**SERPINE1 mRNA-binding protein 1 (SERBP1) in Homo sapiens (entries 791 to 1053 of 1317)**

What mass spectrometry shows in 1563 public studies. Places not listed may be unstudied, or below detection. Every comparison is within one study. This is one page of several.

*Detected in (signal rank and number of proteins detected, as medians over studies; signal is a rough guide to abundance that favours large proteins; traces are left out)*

- skeletal muscle	rank 1200 of 2400 (13 studies, middle half 870 to 1400)
- carotid atherosclerotic plaque	rank 1300 of 3000 (2 studies, 850 to 1800)
- neutrophils	rank 1400 of 3100 (4 studies, 460 to 1700)
- skull bone marrow	rank 1600 of 4300 (1 study)
- type 1 skeletal muscle fibers	rank 1100 of 1900 (1 study)
- pancreatic tumor epithelium	rank 1400 of 3200 (1 study)
- olfactory mucosa	rank 1500 of 3300 (1 study)
- tear fluid	rank 1400 of 3000 (5 studies, 860 to 1700)
- HCC1937 cells	rank 1600 of 4100 (1 study)
- type 2 skeletal muscle fibers	rank 1100 of 1900 (1 study)
- 3D bone model	rank 1500 of 3300 (1 study)
- aortic valve	rank 1600 of 3800 (1 study)
- left ventricle myocardium	rank 1400 of 2800 (1 study)
- interventricular septum	rank 2000 of 5400 (1 study)
- lung alveoli	rank 1100 of 1700 (1 study)
- blood neutrophils	rank 1700 of 4000 (5 studies, 1100 to 2000)
- ocular surface	rank 1100 of 1600 (1 study)
- adrenal gland	rank 2300 of 6900 (2 studies, 1000 to 3500)
- cultured adipocytes	rank 2100 of 6000 (1 study)
- anus	rank 1400 of 2600 (1 study)
- hepatocyte-like cells	rank 1600 of 3300 (1 study)
- dental plaque (microbial community with Homo sapiens)	rank 1400 of 2500 (1 study)
- carotid artery	rank 1300 of 2200 (1 study)
- hippocampus	rank 1800 of 4200 (3 studies, 1200 to 3500)
- prostate tumor orthograft (Homo sapiens with Mus musculus)	rank 1500 of 3000 (1 study)
- iris	rank 1500 of 2800 (1 study)
- teratoma	rank 1700 of 3400 (1 study)
- placenta barrier model	rank 2400 of 7000 (1 study)
- ACH-3P cells	rank 1500 of 2600 (1 study)
- macrophages	rank 1800 of 3600 (2 studies, 1600 to 1900)
- colon submucosa/wall	rank 1600 of 3000 (1 study)
- thrombus	rank 1400 of 2300 (1 study)
- cerebellum	rank 1800 of 3800 (2 studies, 1500 to 2200)
- skull	rank 1900 of 4200 (2 studies, 1600 to 2200)
- OKF6/TERT1 cells	rank 2000 of 4100 (1 study)
- NLF cells	rank 1800 of 3600 (1 study)
- gingival crevicular fluid (Homo sapiens with microbial community)	rank 1500 of 2500 (1 study)
- VM-Cub-1 cells	rank 1500 of 2400 (1 study)
- adrenal medulla	rank 1500 of 2400 (1 study)
- BJ fibroblasts	rank 1600 of 2500 (1 study)
- NBL-S cells	rank 2000 of 3900 (1 study)
- platelets	rank 2000 of 3800 (2 studies, 1400 to 2600)
- endometrium	rank 2100 of 4000 (1 study)
- thoracic aorta	rank 2900 of 6800 (1 study)
- SCaBER cells	rank 2700 of 5400 (1 study)
- occipital cortex	rank 2300 of 3800 (1 study)
- myocardium	rank 2000 of 2800 (1 study)
- neuroepithelial stem cells	rank 2100 of 3200 (1 study)
- vertebra bone marrow	rank 2800 of 5400 (1 study)
- 2-cell embryo	rank 3000 of 6100 (1 study)
- Purkinje cells	rank 2300 of 3400 (1 study)
- femoral artery	rank 2500 of 3600 (1 study)
- white matter	rank 3500 of 6900 (1 study)
- HFF cells infected with parasites (Toxoplasma gondii with Homo sapiens)	rank 2800 of 4000 (1 study)
- sperm	rank 3200 of 5000 (1 study)
- substantia nigra	rank 3600 of 5200 (1 study)
- CA1 region of hippocampus	rank 3700 of 5300 (1 study)

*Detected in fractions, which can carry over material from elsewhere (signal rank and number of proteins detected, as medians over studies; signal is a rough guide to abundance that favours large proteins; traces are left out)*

- HEK293 cells, exported nanoparticle-condensate complexes	rank 22 of 2500 (1 study)
- SW1353 cells, ribosomes	rank 9 of 360 (1 study)
- KU812 cells, RNA-binding proteome	rank 23 of 1400 (1 study)
- OMM2.5 cells, extracellular vesicles	rank 30 of 1600 (1 study)
- MEG-01 cells, secretome	rank 48 of 2300 (1 study)
- stomach, ultrafiltrate below 10 kDa	rank 43 of 1700 (1 study)
- HEK293 cells, Sarkosyl-soluble fraction	rank 67 of 3300 (1 study)
- HEK293F cells, sucrose cushion pellet	rank 54 of 2000 (1 study)
- fibroblasts, ribosomes	rank 25 of 400 (1 study)
- HEK293 cells, nucleoplasm	rank 88 of 3700 (2 studies, 55 to 120)
- fibroblasts, organelles (Homo sapiens with Murine respirovirus)	rank 120 of 6700 (1 study)
- OE21 cells, culture medium	rank 54 of 1200 (1 study)
- MDA-MB-231 cells, mitochondria	rank 71 of 2100 (1 study)
- HEK293 cells, culture medium	rank 79 of 2500 (1 study)
- fibroblasts, organelles	rank 130 of 6700 (1 study)
- MDS-L cells, nucleus	rank 83 of 2400 (1 study)
- HEK293 cells, polysome fractions 9-10	rank 92 of 2900 (1 study)
- T47D cells, mitochondria	rank 83 of 2100 (1 study)
- pancreatic cancer cell lines, culture medium	rank 120 of 4100 (1 study)
- HEK293T cells, gel filtration complex fractions	rank 75 of 1500 (1 study)
- Huh7 cells, cytoplasm	rank 140 of 5700 (1 study)
- iPSC-derived cardiac fibroblast matrix, decellularized extracellular matrix	rank 150 of 5700 (1 study)
- colorectal cancer cell lines, culture medium	rank 140 of 4100 (1 study)
- pancreatic cancer stem cells, culture medium	rank 82 of 1400 (1 study)
- U-87 MG cells, histones	rank 39 of 320 (1 study)
- Jurkat cells, nucleus	rank 98 of 1900 (1 study)
- pancreatic cancer cells, culture medium	rank 88 of 1300 (1 study)
- H522 cells, culture medium	rank 88 of 1300 (1 study)
- apoptotic bodies, extracellular vesicles	rank 120 of 2200 (1 study)
- MCF-12F cells, mitochondria	rank 120 of 2100 (1 study)
- KM12L4a cells, culture medium	rank 130 of 2700 (1 study)
- lung cancer cell lines, culture medium	rank 160 of 4100 (1 study)
- Huh7 cells, polysomes (Homo sapiens with Poliovirus)	rank 82 of 990 (1 study)
- Huh7 cells, polysomes	rank 82 of 990 (1 study)
- K562 cells, NP-40-soluble fraction	rank 190 of 5400 (1 study)
- Huh7 cells, polysomes (Homo sapiens with Zika virus)	rank 81 of 960 (1 study)
- Huh7 cells, polysomes (Homo sapiens with Dengue virus)	rank 79 of 880 (1 study)
- HEK293 cells, polysome fractions 11-20	rank 130 of 2300 (1 study)
- HEK293 cells, extracellular vesicles	rank 76 of 770 (1 study)
- HEK293T cells, microsomes	rank 230 of 6400 (1 study)
- HEK293F cells, cytoplasm	rank 230 of 5700 (1 study)
- HEK293T cells, SDS-insoluble fraction	rank 50 of 280 (1 study)
- MIA PaCa-2 cells, culture medium	rank 160 of 2600 (2 studies, 130 to 200)
- MDA-MB-231 cells, cytosol	rank 210 of 4200 (1 study)
- U937 cells, culture medium	rank 150 of 2100 (1 study)
- BLaER1 cells, chromatin	rank 240 of 4800 (1 study)
- HCT116 cells, cytoplasm	rank 190 of 3000 (2 studies)
- HEK293F cells, cytosol	rank 190 of 2900 (1 study)
- H1703 cells, culture medium	rank 120 of 1100 (1 study)
- PANC-1 cells, culture medium	rank 190 of 2800 (1 study)
- rhabdomyosarcoma cells, membranes	rank 240 of 4500 (1 study)
- HEK293 cells, soluble fraction	rank 240 of 4300 (1 study)
- Man-13 embryonic stem cells, culture medium	rank 180 of 2300 (1 study)
- HEK293F cells, microsomes	rank 220 of 3500 (1 study)
- H1975 cells, culture medium	rank 130 of 1200 (1 study)
- Expi293F cells, ribosomes	rank 77 of 410 (1 study)
- tumoroids, culture medium	rank 110 of 760 (1 study)
- NCCIT cells, membranes	rank 230 of 3400 (1 study)
- naive pluripotent stem cells, chromatin	rank 300 of 5600 (1 study)
- iPSC-derived motor neurons, synaptosomes	rank 230 of 3300 (1 study)
- cancer-associated fibroblasts, culture medium	rank 260 of 4100 (1 study)
- KG-1a cells, SMA-resistant membranes	rank 210 of 2700 (1 study)
- K562 cells, lysosomes	rank 250 of 3700 (1 study)
- 3D bone model, culture medium	rank 200 of 2300 (1 study)
- umbilical vein endothelial cells, mitochondria (Homo sapiens with Acinetobacter baumannii)	rank 220 of 2600 (1 study)
- HCT116 cells, membranes	rank 240 of 3100 (2 studies, 220 to 260)
- JEG-3 cells, extracellular vesicles (Homo sapiens with Zika virus)	rank 180 of 1600 (1 study)
- HEK293 cells, cytosol	rank 270 of 3500 (1 study)
- kidney organoids, cellular fraction	rank 290 of 4100 (1 study)
- BEAS-2B cells, cytoplasm	rank 280 of 3800 (1 study)
- SK-BR-3 cells, membranes	rank 240 of 2500 (1 study)
- pancreatic ductal adenocarcinoma cells, secretome	rank 270 of 3100 (1 study)
- stomach, ultrafiltrate fraction (<10 kDa)	rank 100 of 410 (1 study)
- Huh7 cells, culture medium	rank 190 of 1400 (1 study)
- HAP1 cells, nucleus	rank 240 of 2400 (1 study)
- THP-1 cells, culture medium	rank 220 of 2000 (1 study)
- HEK293 cells, nucleus	rank 180 of 1200 (1 study)
- SH-SY5Y cells, cell surface	rank 250 of 2300 (1 study)
- mammary epithelial cells, ribosomes	rank 160 of 880 (1 study)
- HS-5 cells, culture medium	rank 240 of 1900 (1 study)
- HCT116 cells, nucleus	rank 290 of 2700 (3 studies, 150 to 680)
- K562 cells, lysosomal insoluble fraction	rank 340 of 3600 (1 study)
- HNSCC cell lines, culture medium	rank 310 of 3000 (1 study)
- H2228 cells, culture medium	rank 210 of 1300 (1 study)
- LN-308 cells, culture medium	rank 180 of 1100 (1 study)
- JEG-3 cells, extracellular vesicles	rank 230 of 1600 (1 study)
- Jurkat cells, SMA-resistant membranes	rank 220 of 1500 (1 study)
- neuroblastoma tumoroids, culture medium	rank 200 of 1200 (1 study)
- HaCaT cells, culture medium	rank 150 of 660 (1 study)
- Jurkat cells, extracellular vesicles	rank 400 of 4600 (1 study)
- HBEC34-KT cells, culture medium	rank 420 of 5000 (1 study)
- A549 cells, culture medium	rank 320 of 2900 (2 studies, 180 to 470)
- THP-1 macrophages, culture medium	rank 210 of 1200 (3 studies, 47 to 300)
- HepG2 cells, culture medium	rank 210 of 1100 (1 study)
- SH-SY5Y cells, plasma membrane	rank 450 of 4600 (1 study)
- NLF cells, plasma membrane	rank 440 of 4300 (1 study)
- KE-37 cells, centrosomes	rank 370 of 3000 (1 study)
- fibroblasts, nucleus (Homo sapiens with Murine respirovirus)	rank 550 of 6600 (1 study)
- myotubes, culture medium	rank 340 of 2500 (1 study)
- fibroblasts, nucleus	rank 560 of 6600 (1 study)
- 16HBE14o- cells, microvesicles	rank 430 of 3800 (1 study)
- PNT2 cells, membranes	rank 380 of 3000 (1 study)
- SW1573 cells, culture medium	rank 220 of 970 (1 study)
- IMR-5 cells, plasma membrane	rank 470 of 4500 (1 study)
- liver, microsomes	rank 440 of 3800 (1 study)
- HL-60 cells, nucleus	rank 280 of 1600 (2 studies, 220 to 350)
- WI-26 fibroblasts, culture medium	rank 320 of 2000 (1 study)
- MIA PaCa-2 cells, membranes	rank 340 of 2300 (1 study)
- cancer-associated myofibroblasts, culture medium	rank 230 of 1000 (1 study)
- hippocampus, lysis buffer extract	rank 480 of 4300 (1 study)
- 16HBE14o- cells, microvesicles (Homo sapiens with Mycobacteroides abscessus)	rank 490 of 4500 (1 study)
- NGP cells, plasma membrane	rank 540 of 5500 (1 study)
- KBM-7 cells, chromatin	rank 420 of 3200 (1 study)
- A549 cells, nucleus	rank 290 of 1500 (1 study)
- HAP1 cells, mitochondria	rank 390 of 2700 (1 study)
- U2OS cells, mitochondria	rank 350 of 2100 (1 study)
- NCI-H2081 cells, culture medium	rank 290 of 1400 (1 study)
- PC-3 cells, membranes	rank 520 of 4600 (1 study)
- MDA-MB-231 cells, nucleus	rank 530 of 4600 (1 study)
- appendix, lysosome-enriched fraction	rank 360 of 2100 (1 study)
- hippocampus, RIPA buffer extract	rank 520 of 4200 (1 study)
- NBL-S cells, plasma membrane	rank 560 of 4800 (1 study)
- 16HBE14o- cells, extracellular vesicles	rank 280 of 1200 (1 study)
- induced pluripotent stem cells, culture medium	rank 330 of 1600 (1 study)
- iPSC-derived astrocytes, culture medium	rank 470 of 3100 (1 study)
- HCT116 cells, nucleoli	rank 260 of 970 (1 study)
- SU-DHL-5 cells, chromatin	rank 490 of 3400 (1 study)
- HEK293T cells, extracellular vesicles	rank 490 of 3400 (2 studies, 480 to 510)
- BxPC-3 cells, culture medium	rank 440 of 2600 (1 study)
- HL-60 cells, SMA-resistant membranes	rank 320 of 1400 (1 study)
- foreskin fibroblasts, cytoplasm	rank 660 of 5900 (1 study)
- ASC52telo cells, extracellular vesicles	rank 530 of 3700 (1 study)
- breast cancer cell lines, culture medium	rank 330 of 1500 (1 study)
- Huh7 cells, nucleus	rank 570 of 4200 (1 study)
- SW480 cells, culture medium	rank 530 of 3700 (2 studies, 470 to 590)
- HEK293T cells, culture medium	rank 350 of 1600 (1 study)
- HD-MB03 cells, nucleus	rank 420 of 2200 (1 study)
- engineered vascular tissue, soluble extract	rank 810 of 8100 (1 study)
- U2OS cells, microtubule-enriched residue	rank 480 of 2800 (1 study)
- SiHa cells, cytoplasm	rank 420 of 2200 (1 study)
- MDA-MB-231 cells, membranes	rank 610 of 4300 (1 study)
- MDA-MB-231 cells, culture medium	rank 400 of 1900 (2 studies, 180 to 620)
- circulating angiogenic cells, culture medium	rank 310 of 1100 (1 study)
- NB-EBC1 cells, plasma membrane	rank 660 of 5000 (1 study)
- HCT116 cells, culture medium	rank 460 of 2400 (2 studies, 400 to 510)
- breast cancer bone metastatic cells, Dact1 condensates	rank 310 of 1100 (1 study)
- HUVEC, culture medium	rank 540 of 3100 (1 study)
- U2OS cells, nucleus	rank 470 of 2300 (2 studies, 310 to 630)
- C-33 A cells, cytoplasm	rank 470 of 2300 (1 study)
- adipose-derived mesenchymal stromal cells, culture medium	rank 600 of 3700 (2 studies, 250 to 950)
- HEK293 cells, mitochondria	rank 560 of 3100 (6 studies, 400 to 1600)
- glioblastoma cells, culture medium	rank 480 of 2300 (2 studies, 340 to 630)
- HEK293F cells, nucleus	rank 730 of 5100 (1 study)
- SUIT-2 cells, culture medium	rank 440 of 1900 (1 study)
- AC16 cells, extracellular vesicles	rank 470 of 2000 (1 study)
- LS1034 cells, culture medium	rank 790 of 5700 (1 study)
- colorectal cancer organoids, culture medium	rank 650 of 3700 (1 study)
- fetal cortex cerebroids, cellular CHAPS-soluble fraction	rank 560 of 2700 (1 study)
- AMO-1 cells, cell surface	rank 620 of 3300 (1 study)
- BJ fibroblasts, protein aggregates	rank 420 of 1500 (1 study)
- pancreatic stellate cells, culture medium	rank 500 of 2100 (1 study)
- HEK293T cells, FUS droplets	rank 530 of 2400 (1 study)
- OVCAR-8 cells, cell surface	rank 390 of 1300 (1 study)
- SH-SY5Y cells, extracellular neuromelanin-like granules	rank 470 of 1900 (1 study)
- COLO 205 cells, culture medium	rank 520 of 2200 (1 study)
- liver, low-speed pellet	rank 660 of 3600 (1 study)
- REH cells, nucleus	rank 410 of 1400 (1 study)
- engineered vascular tissue, ECM-enriched extract (guanidine)	rank 990 of 7800 (1 study)
- iPSC-derived cardiomyocytes, culture medium	rank 440 of 1500 (1 study)
- BEAS-2B cells, nucleus	rank 690 of 3600 (1 study)
- SK-N-BE(2)-C cells, plasma membrane	rank 810 of 4900 (1 study)
- keratinocytes, culture medium	rank 470 of 1600 (1 study)
- pancreatic stellate cells, cell surface	rank 490 of 1800 (1 study)
- glioblastoma cells, mitochondria-associated membranes	rank 1000 of 7500 (1 study)
- RKO cells, culture medium	rank 550 of 2200 (1 study)
- Kelly cells, plasma membrane	rank 690 of 3400 (1 study)
- HepG2 cells, mitochondria	rank 490 of 1700 (1 study)
- fibroblasts, culture medium	rank 500 of 1700 (1 study)
- Ewing sarcoma xenograft tumors, plasma membrane (Homo sapiens with Mus musculus)	rank 520 of 1800 (1 study)
- T128 cells, cell surface	rank 640 of 2800 (1 study)
- pancreatic cancer cell lines, cell surface	rank 740 of 3600 (1 study)
- LoVo cells, culture medium	rank 580 of 2100 (1 study)
- HT-29 cells, culture medium	rank 590 of 2200 (1 study)
- induced pluripotent stem cells, mitochondria-enriched membranes	rank 760 of 3300 (1 study)
- fibroblasts, cytosol	rank 1100 of 6100 (1 study)
- neuroblastoma xenograft, plasma membrane	rank 900 of 4400 (1 study)
- IMR-90 cells, insoluble fraction	rank 1200 of 7300 (1 study)
- HEK293T cells, mitochondria	rank 730 of 2800 (2 studies, 690 to 760)
- MOLM-14 cells, extracellular vesicles	rank 730 of 2800 (1 study)
- kidney organoids, extracellular matrix	rank 820 of 3500 (1 study)
- virions (Zaire ebolavirus with Homo sapiens)	rank 820 of 3300 (1 study)
- NCI-H358 tumoroids, extracellular matrix extract	rank 730 of 2500 (1 study)
- SK-N-AS cells, plasma membrane	rank 1000 of 4400 (1 study)
- fibroblasts, cytosol (Homo sapiens with Murine respirovirus)	rank 1200 of 5900 (1 study)
- umbilical vein endothelial cells, mitochondria	rank 840 of 2900 (1 study)
- Expi293F cells, extracellular vesicles	rank 830 of 2900 (1 study)
- metastatic melanoma tissue, extracellular vesicles	rank 1300 of 6000 (1 study)
- RPE1 cells, chromatin	rank 1200 of 4600 (1 study)
- retina, lysis buffer extract	rank 1200 of 4400 (1 study)
- IMR-90 cells, soluble fraction	rank 1600 of 7100 (1 study)
- retina, RIPA buffer extract	rank 1300 of 4600 (1 study)
- cerebral cortex, microvessels	rank 1600 of 6100 (1 study)
- A549 cells, early endosomes (Homo sapiens with Influenza A virus)	rank 1800 of 7400 (1 study)
- A549 cells, late endosomes (Homo sapiens with Influenza A virus)	rank 2000 of 7200 (1 study)

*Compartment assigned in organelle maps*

- cytoplasm	MRC-5 cells, fibroblasts
- ribosome	SGBS adipocytes, THP-1 cells, iNeurons, CFBE41o- cells